Title: SPAC24B11.07c – Uncharacterized protein C24B11.07c in Schizosaccharomyces pombe

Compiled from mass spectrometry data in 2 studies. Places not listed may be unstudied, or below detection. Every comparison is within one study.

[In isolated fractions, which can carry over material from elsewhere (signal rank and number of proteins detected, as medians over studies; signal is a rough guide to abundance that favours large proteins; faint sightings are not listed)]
• cultured cells, culture medium  no. 690 of 2800 (1 study)

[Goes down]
• phosphate-free medium for 12 h vs before starvation [Schizosaccharomyces pombe whole-cell lysates]: 1.6-fold
• phosphate-free medium for 24 h vs before starvation [Schizosaccharomyces pombe whole-cell lysates]: 2.8-fold
• phosphate starvation for 12 h vs phosphate-replete medium [culture medium of Schizosaccharomyces pombe cells grown in defined synthetic medium for 12 h]: 2.2-fold (n=3)